**Amino acids released from the insoluble protein fraction of Synechocystis sp. PCC 6803 at dawn under a sinusoidal light-dark cycle**

The cyanobacterium Synechocystis sp. PCC 6803 was grown in photobioreactors under a 24-hour light-dark cycle in which light rises and falls as a sine wave, peaking at midday. Cells were collected at light onset (7 am), extracted to remove soluble metabolites and lipids, and the remaining insoluble pellet, mostly protein, was acid-hydrolysed. The freed amino acids were derivatized and measured by GC-MS. Acid hydrolysis converts asparagine and glutamine into aspartate and glutamate, destroys tryptophan, and recovers cysteine poorly, largely as cystine.

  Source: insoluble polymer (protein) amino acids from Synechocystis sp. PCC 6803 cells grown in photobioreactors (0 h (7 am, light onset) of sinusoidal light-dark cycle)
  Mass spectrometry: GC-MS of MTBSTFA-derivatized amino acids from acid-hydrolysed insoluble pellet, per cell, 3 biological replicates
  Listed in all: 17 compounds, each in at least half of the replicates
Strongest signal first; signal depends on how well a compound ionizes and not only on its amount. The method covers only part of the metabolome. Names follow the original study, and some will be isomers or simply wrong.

  Alanine
  Glutamic acid
  Aspartic acid
  Leucine
  Valine
  Glycine
  Lysine
  Tyrosine
  Serine
  Phenylalanine
  Isoleucine
  Arginine
  Proline
  Threonine
  Histidine
  Methionine
  Cystine

Alanine, glutamate and aspartate give the strongest signals, which fits a typical bacterial proteome once the amide amino acids are folded into their acids. Methionine and cystine are weak, as expected for sulfur amino acids that are partly lost during acid hydrolysis.